SET3 – SET domain-containing protein 3, Saccharomyces cerevisiae [P36124]

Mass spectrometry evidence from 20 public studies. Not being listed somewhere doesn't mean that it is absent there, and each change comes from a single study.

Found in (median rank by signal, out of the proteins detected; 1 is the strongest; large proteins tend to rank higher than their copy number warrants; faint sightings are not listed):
* cultured cells [rank 2100 of 4100 (13 studies, middle half 1800 to 2300)]

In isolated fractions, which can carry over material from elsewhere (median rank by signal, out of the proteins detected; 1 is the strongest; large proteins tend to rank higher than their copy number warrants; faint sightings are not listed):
* cultured cells, chromatin [rank 900 of 4600 (1 study)]

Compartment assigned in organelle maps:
* nucleus [yeast cells]

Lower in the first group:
* ups1Δ vs wild type [Saccharomyces cerevisiae cells grown in synthetic complete glucose medium]: 1.5-fold (n=4)
* atg13 deletion vs wild type, both under nitrogen starvation [Saccharomyces cerevisiae W303-derived yeast cells]: 1.7-fold (n=3)
* atg13 pho81 double deletion vs wild type, both under nitrogen starvation [Saccharomyces cerevisiae W303-derived yeast cells]: 1.6-fold (n=3)

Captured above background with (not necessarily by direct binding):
* Prp43-TAP pull-down vs untagged control pull-down [TAP pull-downs from Saccharomyces cerevisiae BY4741 cells grown in YPD]: 3.1-fold (n=4)

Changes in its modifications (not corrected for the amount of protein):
* S207 phosphorylation (P36124): 8 days of starvation vs exponential growth, both untreated [Saccharomyces cerevisiae cells grown in SD medium]: 2.7-fold lower (n=3)
* S207 phosphorylation (P36124): starvation vs exponential growth [Saccharomyces cerevisiae BY4741 cells]: 1.8-fold higher (n=2)
* S680 phosphorylation (P36124): 8 days of starvation vs exponential growth, both untreated [Saccharomyces cerevisiae cells grown in SD medium]: 8.3-fold higher (n=3)
* S680 phosphorylation (P36124): starvation vs exponential growth [Saccharomyces cerevisiae BY4741 cells]: 2.8-fold higher (n=2)
* S684 phosphorylation (P36124): 8 days of starvation vs exponential growth, both untreated [Saccharomyces cerevisiae cells grown in SD medium]: 2.4-fold higher (n=3)
* S684 phosphorylation (P36124): nitrogen starvation vs exponential growth, wild type [Saccharomyces cerevisiae wild-type cells grown in synthetic dextrose complete medium]: 1.9-fold lower (n=6)
* S684 phosphorylation (P36124): starvation vs exponential growth [Saccharomyces cerevisiae BY4741 cells]: 3.4-fold higher (n=2)
* T682 phosphorylation (P36124): 8 days of starvation vs exponential growth, both untreated [Saccharomyces cerevisiae cells grown in SD medium]: 5.5-fold higher (n=3)